**Proteome of human monocyte-derived mature dendritic cells 8 hours after HSV-2 infection [1-212 of 3832]**

Mature dendritic cells were generated from human blood monocytes using GM-CSF and IL-4 followed by a cytokine and prostaglandin E2 maturation cocktail. They were then infected with herpes simplex virus type 2 at a multiplicity of 5 and harvested after 8 hours for label-free whole-cell proteomics. HSV-2 is a close relative of HSV-1 and was included to see whether the two viruses act on host proteins in the same way.

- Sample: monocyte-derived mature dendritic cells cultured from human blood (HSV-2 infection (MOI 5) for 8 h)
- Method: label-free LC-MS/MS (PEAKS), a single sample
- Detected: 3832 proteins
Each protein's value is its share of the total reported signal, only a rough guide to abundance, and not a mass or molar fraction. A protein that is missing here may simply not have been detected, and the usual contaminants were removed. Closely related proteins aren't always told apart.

| Rank | Symbol | Protein name | Organism | Abundance (%) |
| --- | --- | --- | --- | --- |
| 1 | TXN | Thioredoxin | Homo sapiens | 3.3 |
| 2 | EEF1A1 | Elongation factor 1-alpha 1 | Homo sapiens | 1.6 |
| 3 | FABP5 | Fatty acid-binding protein 5 | Homo sapiens | 1.5 |
| 4 | CFL1 | Cofilin-1 | Homo sapiens | 1.5 |
| 5 | GAPDH | Glyceraldehyde-3-phosphate dehydrogenase | Homo sapiens | 1.5 |
| 6 | TGM2 | Protein-glutamine gamma-glutamyltransferase 2 | Homo sapiens | 1.4 |
| 7 | S100A9 | Protein S100-A9 | Homo sapiens | 1.3 |
| 8 | PFN1 | Profilin-1 | Homo sapiens | 1.3 |
| 9 | ENO1 | Alpha-enolase | Homo sapiens | 1.3 |
| 10 | S100A8 | Protein S100-A8 | Homo sapiens | 0.98 |
| 11 | CSTB | Cystatin-B | Homo sapiens | 0.93 |
| 12 | PKM | Pyruvate kinase PKM | Homo sapiens | 0.84 |
| 13 | FSCN1 | Fascin | Homo sapiens | 0.81 |
| 14 | TUBB | Tubulin beta chain | Homo sapiens | 0.76 |
| 15 | LGALS1 | Galectin-1 | Homo sapiens | 0.74 |
| 16 | FABP4 | Fatty acid-binding protein, adipocyte | Homo sapiens | 0.71 |
| 17 | LCP1 | Plastin-2 | Homo sapiens | 0.7 |
| 18 | PPIA | Peptidyl-prolyl cis-trans isomerase A | Homo sapiens | 0.62 |
| 19 | PGD | 6-phosphogluconate dehydrogenase, decarboxylating | Homo sapiens | 0.6 |
| 20 | CAP1 | Adenylyl cyclase-associated protein 1 | Homo sapiens | 0.57 |
| 21 | GSTP1 | Glutathione S-transferase P | Homo sapiens | 0.57 |
| 22 | YWHAZ | 14-3-3 protein zeta/delta | Homo sapiens | 0.53 |
| 23 | CALR | Calreticulin | Homo sapiens | 0.52 |
| 24 | ALDOA | Fructose-bisphosphate aldolase A | Homo sapiens | 0.51 |
| 25 | HSPA8 | Heat shock cognate 71 kDa protein | Homo sapiens | 0.51 |
| 26 | SH3BGRL3 | SH3 domain-binding glutamic acid-rich-like protein 3 | Homo sapiens | 0.49 |
| 27 | HSP90AB1 | Heat shock protein HSP 90-beta | Homo sapiens | 0.47 |
| 28 | B2M | Beta-2-microglobulin | Homo sapiens | 0.47 |
| 29 | RPS27A | Ubiquitin-ribosomal protein eS31 fusion protein | Homo sapiens | 0.46 |
| 30 | ANXA5 | Annexin A5 | Homo sapiens | 0.45 |
| 31 | ALOX15 | Polyunsaturated fatty acid lipoxygenase ALOX15 | Homo sapiens | 0.44 |
| 32 | PSAP | Prosaposin | Homo sapiens | 0.43 |
| 33 | COTL1 | Coactosin-like protein | Homo sapiens | 0.42 |
| 34 | G6PD | Glucose-6-phosphate 1-dehydrogenase | Homo sapiens | 0.41 |
| 35 | S100A11 | Protein S100-A11 | Homo sapiens | 0.4 |
| 36 | TPI1 | Triosephosphate isomerase | Homo sapiens | 0.4 |
| 37 | TKT | Transketolase | Homo sapiens | 0.39 |
| 38 | PGK1 | Phosphoglycerate kinase 1 | Homo sapiens | 0.39 |
| 39 | HSP90AA1 | Heat shock protein HSP 90-alpha | Homo sapiens | 0.38 |
| 40 | ANXA1 | Annexin A1 | Homo sapiens | 0.37 |
| 41 | FBP1 | Fructose-1,6-bisphosphatase 1 | Homo sapiens | 0.36 |
| 42 | MYH9 | Myosin-9 | Homo sapiens | 0.36 |
| 43 | PDIA3 | Protein disulfide-isomerase A3 | Homo sapiens | 0.35 |
| 44 | ATP5F1B | ATP synthase F(1) complex subunit beta, mitochondrial | Homo sapiens | 0.35 |
| 45 | ANXA2 | Annexin A2 | Homo sapiens | 0.35 |
| 46 | LGALS3 | Galectin-3 | Homo sapiens | 0.35 |
| 47 | TAGLN2 | Transgelin-2 | Homo sapiens | 0.34 |
| 48 | AHNAK | Neuroblast differentiation-associated protein AHNAK | Homo sapiens | 0.32 |
| 49 | ACTR3 | Actin-related protein 3 | Homo sapiens | 0.32 |
| 50 | WDR1 | WD repeat-containing protein 1 | Homo sapiens | 0.31 |
| 51 | HNRNPA2B1 | Heterogeneous nuclear ribonucleoproteins A2/B1 | Homo sapiens | 0.3 |
| 52 | PRDX1 | Peroxiredoxin-1 | Homo sapiens | 0.3 |
| 53 | FKBP1A | Peptidyl-prolyl cis-trans isomerase FKBP1A | Homo sapiens | 0.29 |
| 54 | CALM2 | Calmodulin | Homo sapiens | 0.28 |
| 55 | HSPA1B | Heat shock 70 kDa protein 1B | Homo sapiens | 0.28 |
| 56 | HSPA5 | Endoplasmic reticulum chaperone BiP | Homo sapiens | 0.28 |
| 57 | YWHAE | 14-3-3 protein epsilon | Homo sapiens | 0.28 |
| 58 | FBP2 | Fructose-1,6-bisphosphatase isozyme 2 | Homo sapiens | 0.27 |
| 59 | HSP90B1 | Endoplasmin | Homo sapiens | 0.27 |
| 60 | HLA-DRA | HLA class II histocompatibility antigen, DR alpha chain | Homo sapiens | 0.27 |
| 61 | YWHAQ | 14-3-3 protein theta | Homo sapiens | 0.26 |
| 62 | PGAM1 | Phosphoglycerate mutase 1 | Homo sapiens | 0.26 |
| 63 | ARHGDIB | Rho GDP-dissociation inhibitor 2 | Homo sapiens | 0.26 |
| 64 | TALDO1 | Transaldolase | Homo sapiens | 0.25 |
| 65 | CLIC1 | Chloride intracellular channel protein 1 | Homo sapiens | 0.25 |
| 66 | H2BC13 | Histone H2B type 1-L | Homo sapiens | 0.24 |
| 67 | WARS1 | Tryptophan--tRNA ligase, cytoplasmic | Homo sapiens | 0.24 |
| 68 | ANXA6 | Annexin A6 | Homo sapiens | 0.24 |
| 69 | DKFZp686J1372 | Epididymis luminal protein 189 | Homo sapiens | 0.24 |
| 70 | LDHA | L-lactate dehydrogenase A chain | Homo sapiens | 0.23 |
| 71 | MYL6 | Myosin light polypeptide 6 | Homo sapiens | 0.23 |
| 72 | HSPD1 | 60 kDa heat shock protein, mitochondrial | Homo sapiens | 0.22 |
| 73 | P4HB | Protein disulfide-isomerase | Homo sapiens | 0.22 |
| 74 | HNRNPA1 | Heterogeneous nuclear ribonucleoprotein A1 | Homo sapiens | 0.22 |
| 75 | TPM4 | Tropomyosin alpha-4 chain | Homo sapiens | 0.22 |
| 76 | GDI2 | Rab GDP dissociation inhibitor beta | Homo sapiens | 0.21 |
| 77 | HNRNPC | Heterogeneous nuclear ribonucleoproteins C1/C2 | Homo sapiens | 0.21 |
| 78 | PCBP1 | Poly(rC)-binding protein 1 | Homo sapiens | 0.2 |
| 79 | PSME1 | Proteasome activator complex subunit 1 | Homo sapiens | 0.2 |
| 80 | S100A10 | Protein S100-A10 | Homo sapiens | 0.2 |
| 81 | S100A4 | Protein S100-A4 | Homo sapiens | 0.2 |
| 82 | ATP5F1A | ATP synthase F(1) complex subunit alpha, mitochondrial | Homo sapiens | 0.2 |
| 83 | EEF2 | Elongation factor 2 | Homo sapiens | 0.2 |
| 84 | DPYSL2 | Dihydropyrimidinase-related protein 2 | Homo sapiens | 0.19 |
| 85 | ACTR2 | Actin-related protein 2 | Homo sapiens | 0.19 |
| 86 | MSN | Moesin | Homo sapiens | 0.18 |
| 87 | VIM | Vimentin | Homo sapiens | 0.18 |
| 88 | TYMP | Thymidine phosphorylase | Homo sapiens | 0.18 |
| 89 | DBI | Acyl-CoA-binding protein | Homo sapiens | 0.18 |
| 90 | RIR1 | Ribonucleoside-diphosphate reductase large subunit | Human herpesvirus 1 | 0.17 |
| 91 | YWHAG | 14-3-3 protein gamma | Homo sapiens | 0.17 |
| 92 | CANX | Calnexin | Homo sapiens | 0.17 |
| 93 | HNRNPU | Heterogeneous nuclear ribonucleoprotein U | Homo sapiens | 0.17 |
| 94 | PDIA6 | Protein disulfide-isomerase A6 | Homo sapiens | 0.17 |
| 95 | RAB7A | Ras-related protein Rab-7a | Homo sapiens | 0.17 |
| 96 | RPLP2 | Large ribosomal subunit protein P2 | Homo sapiens | 0.17 |
| 97 | MYL12A | Myosin regulatory light chain 12A | Homo sapiens | 0.17 |
| 98 | SOD2 | Superoxide dismutase | Homo sapiens | 0.17 |
| 99 | MDH2 | Malate dehydrogenase, mitochondrial | Homo sapiens | 0.17 |
| 100 | ZYX | Zyxin | Homo sapiens | 0.16 |
| 101 | GNAI2 | Guanine nucleotide-binding protein G(i) subunit alpha-2 | Homo sapiens | 0.16 |
| 102 | SLC25A3 | Phosphate carrier protein mitochondrial | Homo sapiens | 0.16 |
| 103 | LASP1 | LIM and SH3 domain protein 1 | Homo sapiens | 0.16 |
| 104 | PLEK | Pleckstrin | Homo sapiens | 0.16 |
| 105 | CAPG | Macrophage-capping protein | Homo sapiens | 0.16 |
| 106 | RNH1 | Ribonuclease inhibitor | Homo sapiens | 0.15 |
| 107 | BLVRB | Flavin reductase (NADPH) | Homo sapiens | 0.15 |
| 108 | CD44 | CD44 antigen | Homo sapiens | 0.15 |
| 109 | CUL4B | Cullin-4B | Homo sapiens | 0.15 |
| 110 | CORO1A | Coronin-1A | Homo sapiens | 0.15 |
| 111 | CKB | Creatine kinase B-type | Homo sapiens | 0.15 |
| 112 | VCP | Transitional endoplasmic reticulum ATPase | Homo sapiens | 0.15 |
| 113 | IDH1 | Isocitrate dehydrogenase [NADP] cytoplasmic | Homo sapiens | 0.15 |
| 114 | TLN1 | Talin-1 | Homo sapiens | 0.15 |
| 115 | RPSA | 40S ribosomal protein SA | Homo sapiens | 0.15 |
| 116 | ARPC1B | Actin-related protein 2/3 complex subunit 1B | Homo sapiens | 0.14 |
| 117 | ARPC5 | Actin-related protein 2/3 complex subunit 5 | Homo sapiens | 0.14 |
| 118 | ARPC4 | Actin-related protein 2/3 complex subunit 4 | Homo sapiens | 0.14 |
| 119 | MARCKS | Myristoylated alanine-rich C-kinase substrate | Homo sapiens | 0.14 |
| 120 | UL49 | Tegument protein VP22 | Human herpesvirus 1 | 0.14 |
| 121 | CAPZA1 | F-actin-capping protein subunit alpha-1 | Homo sapiens | 0.14 |
| 122 | RAN | GTP-binding nuclear protein Ran | Homo sapiens | 0.14 |
| 123 | PPIB | Peptidyl-prolyl cis-trans isomerase B | Homo sapiens | 0.14 |
| 124 | PSME2 | Proteasome activator complex subunit 2 | Homo sapiens | 0.13 |
| 125 | GPI | Glucose-6-phosphate isomerase | Homo sapiens | 0.13 |
| 126 | HNRNPA3 | Heterogeneous nuclear ribonucleoprotein A3 | Homo sapiens | 0.13 |
| 127 | TRAF1 | TNF receptor-associated factor 1 | Homo sapiens | 0.13 |
| 128 | YWHAB | 14-3-3 protein beta/alpha | Homo sapiens | 0.13 |
| 129 | GSTO1 | Glutathione S-transferase omega-1 | Homo sapiens | 0.13 |
| 130 | PARK7 | Parkinson disease protein 7 | Homo sapiens | 0.13 |
| 131 | STIP1 | Stress-induced-phosphoprotein 1 | Homo sapiens | 0.12 |
| 132 | EIF5A | Eukaryotic translation initiation factor 5A-1 | Homo sapiens | 0.12 |
| 133 | PRDX3 | Thioredoxin-dependent peroxide reductase, mitochondrial | Homo sapiens | 0.12 |
| 134 | CLTC | Clathrin heavy chain | Homo sapiens | 0.12 |
| 135 | NPM1 | Nucleophosmin | Homo sapiens | 0.12 |
| 136 | IDO1 | Indoleamine 2,3-dioxygenase 1 | Homo sapiens | 0.12 |
| 137 | UBA1 | Ubiquitin-like modifier-activating enzyme 1 | Homo sapiens | 0.12 |
| 138 | TXNRD1 | Thioredoxin reductase 1 cytoplasmic | Homo sapiens | 0.12 |
| 139 | MRC1 | Macrophage mannose receptor 1 | Homo sapiens | 0.12 |
| 140 | SERPINB1 | Leukocyte elastase inhibitor | Homo sapiens | 0.12 |
| 141 | PRDX6 | Peroxiredoxin-6 | Homo sapiens | 0.12 |
| 142 | SAMHD1 | Deoxynucleoside triphosphate triphosphohydrolase SAMHD1 | Homo sapiens | 0.12 |
| 143 | LSP1 | Lymphocyte-specific protein 1 | Homo sapiens | 0.12 |
| 144 | RPL3 | Large ribosomal subunit protein uL3 | Homo sapiens | 0.12 |
| 145 | SND1 | Staphylococcal nuclease domain-containing protein 1 | Homo sapiens | 0.11 |
| 146 | CAPZB | Capping protein (Actin filament) muscle Z-line beta isoform CRA_d | Homo sapiens | 0.11 |
| 147 | HNRNPD | Heterogeneous nuclear ribonucleoprotein D0 | Homo sapiens | 0.11 |
| 148 | gD | Envelope glycoprotein D | Human herpesvirus 1 | 0.11 |
| 149 | ACADVL | Very long-chain specific acyl-CoA dehydrogenase, mitochondrial | Homo sapiens | 0.11 |
| 150 | DUT | Deoxyuridine 5'-triphosphate nucleotidohydrolase | Human herpesvirus 1 | 0.11 |
| 151 | CAT | Catalase | Homo sapiens | 0.11 |
| 152 | ARPC3 | Actin-related protein 2/3 complex subunit 3 | Homo sapiens | 0.11 |
| 153 | ARPC2 | Actin-related protein 2/3 complex subunit 2 | Homo sapiens | 0.11 |
| 154 | F13A1 | Coagulation factor XIII A chain | Homo sapiens | 0.11 |
| 155 | FERMT3 | Fermitin family homolog 3 | Homo sapiens | 0.11 |
| 156 | PRKCSH | Glucosidase 2 subunit beta | Homo sapiens | 0.1 |
| 157 | ALDH2 | Aldehyde dehydrogenase, mitochondrial | Homo sapiens | 0.1 |
| 158 | ALDOC | Fructose-bisphosphate aldolase C | Homo sapiens | 0.1 |
| 159 | PTGES3 | Prostaglandin E synthase 3 | Homo sapiens | 0.1 |
| 160 | PDXK | Pyridoxal kinase | Homo sapiens | 0.1 |
| 161 | RPN1 | Dolichyl-diphosphooligosaccharide--protein glycosyltransferase subunit 1 | Homo sapiens | 0.1 |
| 162 | MVP | Major vault protein | Homo sapiens | 0.1 |
| 163 | LAMP1 | Lysosome-associated membrane glycoprotein 1 | Homo sapiens | 0.1 |
| 164 | ICP4 | Major viral transcription factor ICP4 | Human herpesvirus 1 | 0.1 |
| 165 | HMGB1 | High mobility group protein B1 | Homo sapiens | 0.099 |
| 166 | TUBB6 | Tubulin beta-6 chain | Homo sapiens | 0.099 |
| 167 | UL42 | DNA polymerase processivity factor | Human herpesvirus 1 | 0.099 |
| 168 | HLA-A | HLA class I histocompatibility antigen, A alpha chain | Homo sapiens | 0.097 |
| 169 | HSPA9 | Stress-70 protein, mitochondrial | Homo sapiens | 0.097 |
| 170 | ATP6V1A | V-type proton ATPase catalytic subunit A | Homo sapiens | 0.097 |
| 171 | CREG1 | Protein CREG1 | Homo sapiens | 0.096 |
| 172 | KPNB1 | Importin subunit beta-1 | Homo sapiens | 0.096 |
| 173 | RPN2 | Dolichyl-diphosphooligosaccharide--protein glycosyltransferase subunit 2 | Homo sapiens | 0.096 |
| 174 | CNN2 | Calponin | Homo sapiens | 0.096 |
| 175 | CDC37 | Hsp90 co-chaperone Cdc37 | Homo sapiens | 0.095 |
| 176 | EEF1G | Elongation factor 1-gamma | Homo sapiens | 0.095 |
| 177 | IFI30 | Gamma-interferon-inducible lysosomal thiol reductase | Homo sapiens | 0.093 |
| 178 | ANP32A | Acidic leucine-rich nuclear phosphoprotein 32 family member A | Homo sapiens | 0.093 |
| 179 | CRIP1 | Cysteine-rich protein 1 | Homo sapiens | 0.093 |
| 180 | HADHB | Trifunctional enzyme subunit beta, mitochondrial | Homo sapiens | 0.092 |
| 181 | NIBAN1 | Protein Niban 1 | Homo sapiens | 0.092 |
| 182 | RAC2 | Ras-related C3 botulinum toxin substrate 2 | Homo sapiens | 0.091 |
| 183 | LDHB | L-lactate dehydrogenase B chain | Homo sapiens | 0.091 |
| 184 | TWF2 | Twinfilin-2 | Homo sapiens | 0.091 |
| 185 | FASN | Fatty acid synthase | Homo sapiens | 0.091 |
| 186 | RPS8 | Small ribosomal subunit protein eS8 | Homo sapiens | 0.091 |
| 187 | VAT1 | Synaptic vesicle membrane protein VAT-1 homolog | Homo sapiens | 0.09 |
| 188 | SQOR | Sulfide:quinone oxidoreductase, mitochondrial | Homo sapiens | 0.09 |
| 189 | CTSS | Cathepsin S | Homo sapiens | 0.09 |
| 190 | CS | Citrate synthase | Homo sapiens | 0.09 |
| 191 | gE | Envelope glycoprotein E | Human herpesvirus 1 | 0.089 |
| 192 | CDC42 | Cell division control protein 42 homolog | Homo sapiens | 0.088 |
| 193 | LAP3 | Cytosol aminopeptidase | Homo sapiens | 0.088 |
| 194 | ECH1 | Delta(3,5)-Delta(2,4)-dienoyl-CoA isomerase, mitochondrial | Homo sapiens | 0.088 |
| 195 | NAA15 | N-alpha-acetyltransferase 15, NatA auxiliary subunit | Homo sapiens | 0.087 |
| 196 | PEBP1 | Phosphatidylethanolamine-binding protein 1 | Homo sapiens | 0.087 |
| 197 | ERP29 | Endoplasmic reticulum resident protein 29 | Homo sapiens | 0.087 |
| 198 | ARL6IP5 | PRA1 family protein 3 | Homo sapiens | 0.087 |
| 199 | PDIA4 | Protein disulfide-isomerase A4 | Homo sapiens | 0.087 |
| 200 | RAB11B | Ras-related protein Rab-11B | Homo sapiens | 0.086 |
| 201 | GNB2 | Guanine nucleotide-binding protein G(I)/G(S)/G(T) subunit beta-2 | Homo sapiens | 0.086 |
| 202 | TUBB4B | Tubulin beta-4B chain | Homo sapiens | 0.085 |
| 203 | TFRC | Transferrin receptor protein 1 | Homo sapiens | 0.085 |
| 204 | RPL22 | Large ribosomal subunit protein eL22 | Homo sapiens | 0.085 |
| 205 | RPS3 | Small ribosomal subunit protein uS3 | Homo sapiens | 0.084 |
| 206 | SLC25A5 | ADP/ATP translocase 2 | Homo sapiens | 0.084 |
| 207 | ARHGDIA | Rho GDP-dissociation inhibitor 1 | Homo sapiens | 0.084 |
| 208 | ASAH1 | Acid ceramidase | Homo sapiens | 0.083 |
| 209 | GLIPR2 | Golgi-associated plant pathogenesis-related protein 1 | Homo sapiens | 0.082 |
| 210 | CYRIB | CYFIP-related Rac1 interactor B | Homo sapiens | 0.082 |
| 211 | LTA4H | Leukotriene A-4 hydrolase | Homo sapiens | 0.082 |
| 212 | CORO1C | Coronin-1C | Homo sapiens | 0.08 |

The top of the list is dominated by host proteins: thioredoxin, glycolytic enzymes, cofilin, profilin, fascin and the S100A8/S100A9 pair, along with beta-2-microglobulin of MHC class I. Thymidine kinase, a viral enzyme, is detected further down. Because the search database held human and HSV-1 sequences, HSV-2 proteins are only identified through peptides they share with HSV-1.